**Proteome of extracellular vesicles secreted by adult Haemonchus contortus (1 to 265 of 531)**

Parasitic worms release extracellular vesicles that are thought to help them modulate host immune and inflammatory responses. Adult Haemonchus contortus were washed and kept in culture medium, the first hours of medium being discarded to limit host carry-over. Vesicles were then enriched from the pooled medium by ultracentrifugation, size exclusion and filtration before lysis and digestion.

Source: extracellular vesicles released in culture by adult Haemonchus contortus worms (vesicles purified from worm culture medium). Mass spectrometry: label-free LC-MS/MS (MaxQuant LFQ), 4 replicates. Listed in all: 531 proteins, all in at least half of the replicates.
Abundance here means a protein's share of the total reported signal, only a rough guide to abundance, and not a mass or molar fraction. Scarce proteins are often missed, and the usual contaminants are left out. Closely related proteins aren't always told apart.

1. HCON_00093210 (prolyl carboxypeptidase 1): 120000 ppm
2. HCON_00126500 (zinc metallopeptidase, partial): 77000 ppm
3. HCON_00093255 (prolyl carboxypeptidase 2): 64000 ppm
4. HCON_00061320 (gut membrane polyprotein): 45000 ppm
5. HCON_00047830 (zinc metallopeptidase, partial): 42000 ppm
6. HCON_00047720 (zinc metallopeptidase precursor): 37000 ppm
7. HCON_00156230 (aminopeptidase): 36000 ppm
8. HCON_00153260 (and Peptidase A1 domain containing protein): 28000 ppm
9. HCON_00156285 (aminopeptidase): 24000 ppm
10. HCON_00088680 (Willebrand factor and C-type lectin domain containing protein): 23000 ppm
11. HCON_00006450 (C1A domain containing protein): 22000 ppm
12. HCON_00153230 (protease precursor): 21000 ppm
13. HCON_00185730 (protein product): 16000 ppm
14. HCON_00078690 (domain containing protein): 13000 ppm
15. HCON_00156270 (aminopeptidase H11-4, isoform 4): 12000 ppm
16. HCON_00193810 (C1A domain containing protein): 12000 ppm
17. HCON_00005480 (Cathepsin B-like cysteine proteinase 1): 10000 ppm
18. HCON_00185720 (protein product): 10000 ppm
19. HCON_00126490 (zinc metallopeptidase): 10000 ppm
20. HCON_00074520 (B domain containing protein): 9400 ppm
21. HCON_00093250 (prolyl carboxypeptidase 2): 9400 ppm
22. HCON_00006190 (C1A domain containing protein): 9100 ppm
23. HCON_00005670 (C1A domain containing protein): 8800 ppm
24. HCON_00156280: 8600 ppm
25. HCON_00072850 (stage specific protein 2): 7900 ppm
26. HCON_00152620 (inhibitor I25 domain containing protein): 7800 ppm
27. HCON_00005380 (C1A domain containing protein): 7700 ppm
28. HCON_00005820 (proteinase, partial): 7500 ppm
29. HCON_00006340 (C1A domain containing protein): 7500 ppm
30. HCON_00005860 (C1A domain containing protein): 7000 ppm
31. HCON_00005830 (C1A domain containing protein): 7000 ppm
32. HCON_00048680 ([Haemonchus contortus]): 5600 ppm
33. HCON_00006090 (C1A domain containing protein): 5500 ppm
34. HCON_00135050 (protein product): 5500 ppm
35. HCON_00152610 (inhibitor I25 domain containing protein): 5000 ppm
36. HCON_00177990 (Willebrand factor and C-type lectin domain containing protein): 4800 ppm
37. HCON_00169590 (acid transporter domain containing protein): 4500 ppm
38. HCON_00156240 (M1 domain containing protein): 4500 ppm
39. HCON_00037330 (DNA polymerase (reverse transcriptase) and Integrase domain containing protein): 4400 ppm
40. HCON_00188550 (transport protein and Vitellinogen and von Willebrand factor domain containing protein): 4300 ppm
41. HCON_00189310 (protein product): 4200 ppm
42. HCON_00085020 (domain containing protein): 4200 ppm
43. HCON_00061325 (protein product): 4100 ppm
44. HCON_00157190 (domain containing protein): 4000 ppm
45. HCON_00005970 (C1A domain containing protein): 4000 ppm
46. HCON_00185560 (M20 domain containing protein): 4000 ppm
47. HCON_00105200 (dehydrogenase, partial): 3900 ppm
48. HCON_00060770 (protein product): 3700 ppm
49. HCON_00099370 (protein product): 3600 ppm
50. HCON_00005660 (C1A domain containing protein): 3400 ppm
51. HCON_00054660 (acid phosphatase domain containing protein): 3300 ppm
52. HCON_00034310 ([Haemonchus contortus]): 3200 ppm
53. HCON_00063590 (of unknown function DUF2146 and Glyceraldehyde 3-phosphate dehydrogenase domain containing protein): 3200 ppm
54. HCON_00005870 (C1A domain containing protein): 3000 ppm
55. HCON_00005880 (C1A domain containing protein): 3000 ppm
56. HCON_00028450 (synthesis factor and Translation elongation factor EFTu EF1A domain containing protein): 2800 ppm
57. HCON_00065600 (actin domain containing protein): 2800 ppm
58. HCON_00052800 (A1 domain containing protein): 2800 ppm
59. HCON_00071480 (aldolase domain containing protein): 2700 ppm
60. HCON_00012090 (protein product): 2700 ppm
61. HCON_00035950 (interferon inducible lysosomal thiol reductase GILT domain containing protein): 2500 ppm
62. HCON_00046840 (interferon inducible lysosomal thiol reductase GILT domain containing protein): 2400 ppm
63. HCON_00005980 (C1A domain containing protein): 2200 ppm
64. HCON_00005900 (C1A domain containing protein): 2200 ppm
65. HCON_00005960 (C1A domain containing protein): 2200 ppm
66. HCON_00005840 (C1A domain containing protein): 2100 ppm
67. HCON_00005850 (C1A domain containing protein): 2100 ppm
68. HCON_00134300 (domain containing protein): 2000 ppm
69. HCON_00006130 (C1A domain containing protein): 2000 ppm
70. HCON_00088645 (Willebrand factor and C-type lectin domain containing protein): 1900 ppm
71. HCON_00178010 (Willebrand factor and C-type lectin domain containing protein): 1900 ppm
72. HCON_00135061 (protein product): 1900 ppm
73. HCON_00054910 (A1 domain containing protein): 1900 ppm
74. HCON_00052830 (A1 domain containing protein): 1800 ppm
75. HCON_00153430 (allergen/ancylostoma secreted protein-like): 1800 ppm
76. HCON_00006250 (C1A domain containing protein): 1700 ppm
77. HCON_00067090 (lyase and Fumarase C domain containing protein): 1700 ppm
78. HCON_00070120 (repeat domain containing protein): 1700 ppm
79. HCON_00151760 (allergen/ancylostoma secreted protein-like): 1600 ppm
80. HCON_00027320 (protein product): 1600 ppm
81. HCON_00036510 (acid permease-associated region domain containing protein): 1500 ppm
82. HCON_00058150 (domain containing protein): 1500 ppm
83. HCON_00006930 (protein product): 1500 ppm
84. HCON_00005410 (C1A domain containing protein): 1400 ppm
85. HCON_00193170 (A1 domain containing protein): 1400 ppm
86. HCON_00005640 (C1A domain containing protein): 1400 ppm
87. HCON_00123530 (HMGIC fusion partner protein and Heat shock protein 70 domain containing protein): 1400 ppm
88. HCON_00005930 (C1A domain containing protein): 1400 ppm
89. HCON_00045040 (of unknown function DUF6 domain containing protein): 1400 ppm
90. HCON_00062440 (phosphate-dependent enzyme and Amino acid-binding ACT domain containing protein): 1300 ppm
91. HCON_00012970 (protein CBG17315, partial): 1200 ppm
92. HCON_00006080 (C1A domain containing protein): 1200 ppm
93. HCON_00084370 (protein CBG00470): 1200 ppm
94. HCON_00052780 (A1 domain containing protein): 1200 ppm
95. HCON_00111060 (C01B10.6, isoform a): 1100 ppm
96. HCON_00074100: 1100 ppm
97. HCON_00022430 (domain containing protein): 1100 ppm
98. HCON_00052190 (hydrolase domain containing protein): 1100 ppm
99. HCON_00094190 (protein product, partial): 1100 ppm
100. HCON_00067670: 1100 ppm
101. HCON_00158480 (malate dehydrogenase domain containing protein): 1100 ppm
102. HCON_00005955 (C1A domain containing protein): 1000 ppm
103. HCON_00065630 (domain containing protein): 1000 ppm
104. HCON_00011110 (15 kDa excretory/secretory protein): 1000 ppm
105. HCON_00022410 (domain containing protein): 1000 ppm
106. HCON_00034330 (cis-trans isomerase domain containing protein): 960 ppm
107. HCON_00105480 (ZC410.5, isoform a): 940 ppm
108. HCON_00088646 (Willebrand factor and C-type lectin domain containing protein): 930 ppm
109. HCON_00006570 (carboxykinase domain containing protein): 920 ppm
110. HCON_00193820 (C1A domain containing protein): 910 ppm
111. HCON_00148100 (protein product): 890 ppm
112. HCON_00040180 (stage specific protein 1): 870 ppm
113. HCON_00140240 (extracellular domain containing protein): 860 ppm
114. HCON_00005910 (C1A domain containing protein): 850 ppm
115. HCON_00005920 (C1A domain containing protein): 850 ppm
116. HCON_00048730 (protein CBG03045): 840 ppm
117. HCON_00005490 (C1A domain containing protein): 830 ppm
118. HCON_00136550 (protein CBG02857): 790 ppm
119. HCON_00166360 (protein HCOI_01109100): 780 ppm
120. HCON_00006140 (C1A domain containing protein): 780 ppm
121. HCON_00110140 (and Peptidase M13 domain containing protein): 770 ppm
122. HCON_00099300 (domain containing protein, partial): 770 ppm
123. HCON_00066000 (Extracellular superoxide dismutase): 750 ppm
124. HCON_00048020 (isomerase): 740 ppm
125. HCON_00193840 (C1A domain containing protein): 730 ppm
126. HCON_00126620 (of unknown function DUF895 domain containing protein): 730 ppm
127. HCON_00103670 (protein product): 710 ppm
128. HCON_00143920 (secretory protein precursor): 710 ppm
129. HCON_00152680 (allergen/ancylostoma secreted protein-like): 710 ppm
130. HCON_00010560 (synthesis factor and Translation elongation factor EFTu EF1A and Translation elongation factor EFG EF2 domain containing protein): 700 ppm
131. HCON_00056570 (S-transferase domain containing protein): 700 ppm
132. HCON_00100790 (of unknown function DUF148 domain containing protein): 660 ppm
133. HCON_00068030 (domain containing protein): 660 ppm
134. HCON_00130950 (protein product): 650 ppm
135. HCON_00156030 (domain containing protein): 640 ppm
136. HCON_00099090 (protein product): 620 ppm
137. HCON_00153740 (domain containing protein): 610 ppm
138. HCON_00189100 (domain containing protein): 600 ppm
139. HCON_00137980 (and EF hand domain containing protein): 600 ppm
140. HCON_00052840 (A1 domain containing protein): 580 ppm
141. HCON_00077090 (protein S3Ae domain containing protein): 580 ppm
142. HCON_00190350 (facilitator superfamily MFS-1 domain containing protein): 560 ppm
143. HCON_00068130 (carboxykinase domain containing protein): 560 ppm
144. HCON_00001980 (protein domain containing protein): 550 ppm
145. HCON_00125370: 550 ppm
146. HCON_00004780 (domain containing protein): 540 ppm
147. HCON_00087640 (protein L6E domain containing protein): 530 ppm
148. HCON_00001410 (diphosphate kinase domain containing protein): 530 ppm
149. HCON_00052770 (A1 domain containing protein): 530 ppm
150. HCON_00119540 (domain containing protein): 530 ppm
151. HCON_00115770 (domain containing protein): 530 ppm
152. HCON_00052880 (A1 domain containing protein): 520 ppm
153. HCON_00105700 (Y37D8A.19, partial): 520 ppm
154. HCON_00054650 (acid phosphatase domain containing protein): 500 ppm
155. HCON_00162755 (protein product): 500 ppm
156. HCON_00109300 (substrate solute carrier domain containing protein): 480 ppm
157. HCON_00091730 (and Target SNARE coiled-coil region domain containing protein): 480 ppm
158. HCON_00186360 (protein product): 470 ppm
159. HCON_00096040 (protein product): 460 ppm
160. HCON_00028800 (protein L4 L1e domain containing protein): 460 ppm
161. HCON_00125170 (protein product): 450 ppm
162. HCON_00148510 (extracellular domain containing protein): 440 ppm
163. HCON_00039200 (of unknown function DB domain containing protein): 440 ppm
164. HCON_00101255 (protein product): 430 ppm
165. HCON_00026960 (protein product): 430 ppm
166. HCON_00008400 (protein product): 430 ppm
167. HCON_00123930 (protein S17 domain containing protein): 430 ppm
168. HCON_00038180 (briggsae CBR-LYS-6.1 protein): 420 ppm
169. HCON_00192680 (extracellular domain containing protein): 420 ppm
170. HCON_00127690 (nucleotide binding protein (G-protein) domain containing protein): 410 ppm
171. HCON_00079480 (Homology and Ribosomal protein S3 domain containing protein): 410 ppm
172. HCON_00060760 (protein product): 410 ppm, seen in 2 of 4
173. HCON_00088580 (protein product): 410 ppm
174. HCON_00189730 (protein product): 410 ppm
175. HCON_00086310 (protein product): 410 ppm
176. HCON_00106250 (protein product): 410 ppm
177. HCON_00019960 (protein product): 410 ppm
178. HCON_00125175 (protein product): 410 ppm
179. HCON_00126040 (substrate solute carrier domain containing protein): 400 ppm
180. HCON_00134490 (protein product): 400 ppm
181. HCON_00143120 (domain containing protein): 400 ppm
182. HCON_00035460 (protein L29 domain containing protein): 390 ppm
183. HCON_00059320 (ERS1p repeat domain containing protein): 380 ppm
184. HCON_00080090 (protein S8 domain containing protein): 380 ppm
185. HCON_00156250 ([Haemonchus contortus]): 360 ppm
186. HCON_00189410 (domain containing protein): 360 ppm
187. HCON_00149170 (ribonucleoprotein and Macrophage migration inhibitory factor domain containing protein): 360 ppm
188. HCON_00185070 (protein product): 350 ppm
189. HCON_00105090 (protein L18e domain containing protein): 350 ppm
190. HCON_00053490 (protein product): 350 ppm
191. HCON_00113630 (protein L7Ae L30e S12e Gadd45 domain containing protein): 350 ppm
192. HCON_00163260 (protein L13 domain containing protein): 340 ppm
193. HCON_00051830 (domain containing protein): 340 ppm
194. HCON_00087670 (head and IQ calmodulin-binding region and Myosin tail 2 domain containing protein): 340 ppm
195. HCON_00028280 (protein S8e domain containing protein): 340 ppm
196. HCON_00126610 (protein product): 330 ppm
197. HCON_00186890 (shock protein 20): 330 ppm
198. HCON_00099480 (of unknown function DUF148 domain containing protein): 330 ppm
199. HCON_00002080 (protein product): 330 ppm
200. HCON_00100800 (of unknown function DUF148 domain containing protein): 330 ppm
201. HCON_00152200 (A1 domain containing protein): 330 ppm
202. HCON_00031810 (protein L22 L17 domain containing protein): 320 ppm
203. HCON_00130920 (response protein equilibrative nucleoside transporter domain containing protein): 320 ppm, seen in 3 of 4
204. HCON_00127030 (of unknown function DUF284 domain containing protein): 320 ppm
205. HCON_00004790 (protein L30 and Ribosomal protein L30p L7e domain containing protein): 310 ppm
206. HCON_00172680 (FtsZ domain containing protein): 310 ppm
207. HCON_00067400 (protein product): 310 ppm
208. HCON_00190190 (protein product): 310 ppm
209. HCON_00110530 (protein product): 310 ppm, seen in 3 of 4
210. HCON_00025440: 310 ppm
211. HCON_00005260 (FtsZ domain containing protein): 300 ppm
212. HCON_00039240 (immunoreceptor signaling ITAM domain containing protein): 300 ppm
213. HCON_00091550 (protein L3 domain containing protein): 300 ppm
214. HCON_00053200 (hydroperoxide reductase Thiol specific antioxidant Mal allergen domain containing protein): 290 ppm
215. HCON_00085060 (domain containing protein): 290 ppm
216. HCON_00192020 (C1A domain containing protein): 280 ppm
217. HCON_00111710 (protein product): 280 ppm
218. HCON_00068210 (peroxidase and Ferric reductase transmembrane component and FAD-binding 8 and Ferric reductase domain containing protein): 270 ppm
219. HCON_00004650 (protein S7e domain containing protein): 270 ppm
220. HCON_00047370 (type B domain containing protein): 270 ppm
221. HCON_00061500 (protein L32e domain containing protein): 270 ppm
222. HCON_00040700 (iron carrier domain containing protein): 270 ppm
223. HCON_00116270 (domain containing protein): 260 ppm
224. HCON_00076060 (migration inhibitory factor domain containing protein): 260 ppm
225. HCON_00139960 (attachment protein domain containing protein): 260 ppm
226. HCON_00184400: 260 ppm
227. HCON_00044970 (of unknown function DUF1261 domain containing protein): 260 ppm
228. HCON_00021810 (protein L31e domain containing protein): 260 ppm, seen in 3 of 4
229. HCON_00037980 (L-lactate dehydrogenase domain containing protein): 260 ppm
230. HCON_00041530 (protein product): 260 ppm
231. HCON_00089320 (domain containing protein): 260 ppm
232. HCON_00099460 (lectin and von Willebrand factor domain containing protein): 260 ppm
233. HCON_00065080 (protein product): 250 ppm
234. HCON_00056600 (S-transferase domain containing protein): 250 ppm
235. HCON_00089620 (protein product): 250 ppm
236. HCON_00154460 (protein L2 domain containing protein): 250 ppm
237. HCON_00022435 (domain containing protein): 250 ppm
238. HCON_00119340 (protein S25 domain containing protein): 250 ppm
239. HCON_00148660 (transferase domain containing protein): 250 ppm
240. HCON_00118050 (Y11D7A.3, isoform b, partial): 240 ppm, seen in 3 of 4
241. HCON_00068690 (protein CBG13227): 240 ppm
242. HCON_00130850: 240 ppm
243. HCON_00150150 (VAP-1, isoform b): 240 ppm
244. HCON_00011760 (protein L14 domain containing protein): 240 ppm
245. HCON_00071960 (protein product): 240 ppm
246. HCON_00086320 (protein product): 240 ppm
247. HCON_00184680 (filament domain containing protein): 230 ppm, seen in 3 of 4
248. HCON_00004010 (protein L24e domain containing protein): 230 ppm
249. HCON_00118710 (phosphotyrosine-binding and Variant SH3 domain containing protein): 230 ppm
250. HCON_00016640 (protein product): 230 ppm
251. HCON_00166570 (membrane glycoprotein (Lamp) CD68 domain containing protein): 230 ppm, seen in 3 of 4
252. HCON_00156400 (A1 domain containing protein): 230 ppm
253. HCON_00186700 (M13 domain containing protein): 230 ppm
254. HCON_00073940 (protein product): 230 ppm
255. HCON_00166340 (kinase domain containing protein): 220 ppm
256. HCON_00091250 (uridylyltransferase domain containing protein): 220 ppm
257. HCON_00103865 (protein CBG13962): 220 ppm
258. HCON_00159020 (D Transphosphatidylase and Phospholipase D viral envelope domain containing protein): 220 ppm
259. HCON_00082220 (domain-containing protein, partial): 220 ppm, seen in 3 of 4
260. HCON_00104060 (dehydrogenase GMP reductase and Cystathionine beta-synthase domain containing protein): 220 ppm
261. HCON_00025500 (ion-channel ligand-binding and Neurotransmitter-gated ion-channel transmembrane region domain containing protein): 220 ppm
262. HCON_00013945 (binding protein domain containing protein): 220 ppm
263. HCON_00136990 (shock protein 90): 220 ppm
264. HCON_00101940 (pyridine nucleotide-disulphide oxidoreductase and Pyridine nucleotide-disulphide oxidoreductase domain containing protein): 210 ppm
265. HCON_00114100 (phosphorylase domain containing protein): 210 ppm

Peptidases dominate the top of the list: prolyl carboxypeptidases, zinc metallopeptidases, H11-family aminopeptidases, a gut membrane polyprotein, a pepsin-like aspartic peptidase and many papain-like C1A cysteine proteases, including a cathepsin B-like proteinase. Several of these are intestinal brush-border enzymes of this blood-feeding worm, which suggests much of the vesicle cargo comes from the gut. Cystatin-type inhibitor I25 proteins and von Willebrand factor/C-type lectin domain proteins are also prominent.